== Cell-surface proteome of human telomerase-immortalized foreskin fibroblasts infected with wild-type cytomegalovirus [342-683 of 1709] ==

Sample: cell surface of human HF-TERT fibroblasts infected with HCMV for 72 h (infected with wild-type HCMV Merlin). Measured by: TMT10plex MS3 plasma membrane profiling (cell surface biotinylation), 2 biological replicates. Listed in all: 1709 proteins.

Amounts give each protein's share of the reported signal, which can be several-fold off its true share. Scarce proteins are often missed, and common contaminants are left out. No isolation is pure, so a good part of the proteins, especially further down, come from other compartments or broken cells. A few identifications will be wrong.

CPXM2: 590 ppm; FSCN1: 590 ppm; TRIM28: 590 ppm; LDHA: 590 ppm; HEG1: 580 ppm; IPO7: 580 ppm; CD151: 580 ppm; YWHAQ: 580 ppm; ERO1A: 580 ppm; LDHB: 570 ppm; CORO1C: 570 ppm; FBLN1: 570 ppm; LUC7L3: 570 ppm; FGFR1: 570 ppm; KPNB1: 560 ppm; AP2B1: 560 ppm; NEGR1: 550 ppm; RRBP1: 550 ppm; VIM: 550 ppm.
SRRM1: 540 ppm; STT3A: 540 ppm; UL52 from Human cytomegalovirus: 540 ppm; ECE1: 540 ppm; COL1A1: 540 ppm; RPL13A: 530 ppm; CAV1: 530 ppm; PXDN: 530 ppm; RBBP6: 530 ppm; PCBP2: 530 ppm; LTBR: 530 ppm; CKAP4: 530 ppm; DHX9: 530 ppm; EEF1D: 530 ppm; FZD7: 530 ppm; THY1: 530 ppm; CACHD1: 520 ppm; DPYSL2: 520 ppm; COL1A2: 520 ppm.
CADM4: 520 ppm; RPL3: 520 ppm; SNRNP200: 520 ppm; UCHL1: 520 ppm; NOP58: 510 ppm; CCT3: 510 ppm; CLU: 510 ppm; TNPO1: 510 ppm; ANTXR1: 500 ppm; RPL10: 500 ppm; ERP44: 500 ppm; TCP1: 500 ppm; BRD4: 500 ppm; LOXL2: 500 ppm; AP3D1: 500 ppm; UL146 from Human cytomegalovirus: 500 ppm; FBXW10: 500 ppm; COPG1: 490 ppm; PPIG: 490 ppm.
GGT1: 490 ppm; AP2A1: 490 ppm; RPS2: 490 ppm; CCDC80: 490 ppm; ITGA4: 480 ppm; SLC7A2: 480 ppm; RPL18A: 480 ppm; AXL: 480 ppm; NID2: 480 ppm; DCBLD2: 480 ppm; LYAR: 470 ppm; ERBB2: 470 ppm; CCT2: 470 ppm; COL5A1: 470 ppm; UGGT1: 470 ppm; CCN1: 470 ppm; MPZL1: 470 ppm; MYO1C: 470 ppm; TYRO3: 470 ppm.
RACK1: 470 ppm; ABCC1: 470 ppm; SLC31A1: 470 ppm; COL12A1: 470 ppm; UBA1: 460 ppm; EVI2B: 460 ppm; RPS9: 460 ppm; KIAA0319L: 460 ppm; BRD9: 460 ppm; LARS1: 450 ppm; SLC6A9: 450 ppm; FHL1: 450 ppm; RPS8: 450 ppm; PNN: 450 ppm; FLRT3: 450 ppm; EIF3A: 440 ppm; UQCRC2: 440 ppm; FAT1: 440 ppm; CBR1: 440 ppm.
CD9: 440 ppm; CD99: 440 ppm; ADAM10: 430 ppm; ACAT1: 430 ppm; LAMB1: 430 ppm; PODXL: 430 ppm; UBR4: 430 ppm; NAA15: 430 ppm; CCT5: 430 ppm; EEF1B2: 420 ppm; GYPC: 420 ppm; SRSF4: 420 ppm; PDXDC1: 420 ppm; XRCC5: 410 ppm; SLC43A3: 410 ppm; RPL21: 410 ppm; gL from Human cytomegalovirus: 410 ppm; MACF1: 410 ppm; LRPPRC: 410 ppm.
CD320: 410 ppm; H2BC18: 410 ppm; S100A6: 410 ppm; RTN4R: 410 ppm; HLA-B: 400 ppm; U2AF2: 400 ppm; RPS12: 400 ppm; SLC20A1: 400 ppm; TGM2: 390 ppm; CELSR2: 390 ppm; TXN: 390 ppm; USP9X: 390 ppm; HNRNPA2B1: 390 ppm; TLN2: 390 ppm; CSDE1: 390 ppm; ITFG1: 390 ppm; SMAGP: 390 ppm; EMILIN1: 390 ppm; IGF2: 380 ppm.
MARS1: 380 ppm; PLAUR: 380 ppm; ANTXR2: 380 ppm; PLEC: 380 ppm; PROCR: 380 ppm; PPIA: 380 ppm; ACP2: 380 ppm; RPL34: 380 ppm; TMEM87A: 370 ppm; SLC38A3: 370 ppm; MAN2A1: 370 ppm; RPL11: 370 ppm; PFKP: 370 ppm; SEPTIN9: 370 ppm; LASP1: 370 ppm; EIF3C: 370 ppm; TGFBI: 370 ppm; TGFBR2: 370 ppm; RNH1: 370 ppm.
LAMC1: 360 ppm; LTBP1: 360 ppm; SUPT16H: 360 ppm; ANGPTL2: 360 ppm; TUBA4A: 360 ppm; GNAS: 360 ppm; US22 from Human cytomegalovirus: 360 ppm; SLC25A5: 360 ppm; TRS1 from Human cytomegalovirus: 360 ppm; P4HA1: 360 ppm; RPS23: 360 ppm; NTM: 360 ppm; UL48 from Human cytomegalovirus: 360 ppm; RANBP2: 350 ppm; SRP68: 350 ppm; SERINC3: 350 ppm; COL6A2: 350 ppm; GDPD5: 350 ppm; CFL1: 350 ppm.
IL6ST: 350 ppm; UL22A from Human cytomegalovirus: 350 ppm; RPL27A: 350 ppm; UL1 from Human cytomegalovirus: 350 ppm; TMEM165: 340 ppm; P3H1: 340 ppm; KHSRP: 340 ppm; HNRNPK: 340 ppm; ADGRG1: 340 ppm; DNAJC3: 340 ppm; RPS25: 340 ppm; USP5: 340 ppm; EIF3E: 340 ppm; TLR2: 330 ppm; SSRP1: 330 ppm; IL10RB: 330 ppm; CEP162: 330 ppm; SLC25A4: 330 ppm; CD58: 330 ppm.
GPC1: 330 ppm; FKBP9: 330 ppm; RPL29: 330 ppm; ADGRA2: 330 ppm; RFTN1: 330 ppm; ELFN1: 330 ppm; NOP56: 330 ppm; PODXL2: 330 ppm; JUP: 330 ppm; UNC5B: 330 ppm; CTPS1: 330 ppm; SEC61A1: 330 ppm; CNNM2: 330 ppm; CDH13: 320 ppm; RPL8: 320 ppm; FAT4: 320 ppm; GPNMB: 320 ppm; RPL19: 320 ppm; TMEM123: 320 ppm.
YWHAB: 320 ppm; MSN: 320 ppm; RPS6: 320 ppm; PLOD3: 320 ppm; UNC45A: 310 ppm; ADAM17: 310 ppm; PSMD2: 310 ppm; BCAP31: 310 ppm; ARL6IP4: 310 ppm; PHGDH: 310 ppm; PRPF38B: 310 ppm; ADCY6: 310 ppm; LRRC59: 310 ppm; NT5E: 310 ppm; SPTAN1: 310 ppm; CD40: 310 ppm; CSE1L: 310 ppm; RPS16: 310 ppm; ADGRL2: 300 ppm.
RPS14: 300 ppm; CCT6A: 300 ppm; NKAP: 300 ppm; SLC39A6: 300 ppm; UTRN: 300 ppm; RPL24: 300 ppm; SLC7A6: 300 ppm; BRD2: 300 ppm; AARS1: 300 ppm; TUBB: 290 ppm; ADH5: 290 ppm; SLC17A5: 290 ppm; ACSL3: 290 ppm; TRPM4: 290 ppm; CSRP1: 290 ppm; USO1: 290 ppm; PGK1: 290 ppm; YWHAH: 290 ppm; RSRC1: 290 ppm.
DNAJA1: 290 ppm; LGALS3: 290 ppm; RPL23: 290 ppm; UL112/UL113 from Human cytomegalovirus: 280 ppm; ZC3H4: 280 ppm; RPL18: 280 ppm; SLC9A6: 280 ppm; HADHB: 280 ppm; YIPF1: 280 ppm; ATP5F1A: 280 ppm; CTNNA1: 280 ppm; YIPF5: 280 ppm; CKAP5: 280 ppm; TAGLN2: 280 ppm; RPL5: 280 ppm; TICAM2: 270 ppm; TSPAN14: 270 ppm; CD274: 270 ppm; RPL6: 270 ppm.
PYGL: 270 ppm; SON: 270 ppm; EPHB4: 270 ppm; GBA1: 270 ppm; AOC1: 270 ppm; GREM1: 270 ppm; SLC25A20: 260 ppm; COLGALT1: 260 ppm; NUP205: 260 ppm; PLOD1: 260 ppm; RECQL: 260 ppm; GART: 260 ppm; BCLAF1: 260 ppm; CYFIP1: 260 ppm; TM9SF3: 250 ppm; EIF2A: 250 ppm; CLIC1: 250 ppm; CPNE1: 250 ppm; ATL3: 250 ppm.
UL148 from Human cytomegalovirus: 250 ppm; TMX3: 250 ppm; SLC38A10: 250 ppm; SSR1: 250 ppm; U2SURP: 250 ppm; SLC7A11: 250 ppm; PLOD2: 250 ppm; TPP2: 250 ppm; RPS4X: 250 ppm; PACC1: 250 ppm; POR: 240 ppm; SND1: 240 ppm; UL99 from Human cytomegalovirus: 240 ppm; SLC8A1: 240 ppm; ANXA11: 240 ppm; UL11 from Human cytomegalovirus: 240 ppm; APOE: 240 ppm; DDX23: 240 ppm; LAMP2: 240 ppm.
DSTN: 240 ppm; ANXA5: 240 ppm; LMBRD2: 230 ppm; ANXA7: 230 ppm; SLC1A1: 230 ppm; OLA1: 230 ppm; PCK2: 230 ppm; RAC1: 230 ppm; EIF4A1: 230 ppm; SLIT3: 230 ppm; JAK1: 230 ppm; CAPN2: 230 ppm; BASP1: 230 ppm; SRSF3: 230 ppm; TKT: 230 ppm; EIF5: 220 ppm; SV2A: 220 ppm; GNA13: 220 ppm; RAB18: 220 ppm.
LPAR1: 220 ppm; RARS1: 220 ppm; EMP3: 220 ppm; RPS5: 220 ppm; GLIPR2: 220 ppm; NTN1: 220 ppm; CUL4B: 220 ppm; CLDND1: 220 ppm; GSTO1: 220 ppm; ZYX: 220 ppm; ACVR2A: 220 ppm; PTTG1IP: 220 ppm; UL7 from Human cytomegalovirus: 220 ppm; PFN1: 220 ppm; ECPAS: 220 ppm; SF3B2: 220 ppm; NCKAP1: 220 ppm; CAND2: 220 ppm; GOLM2: 210 ppm.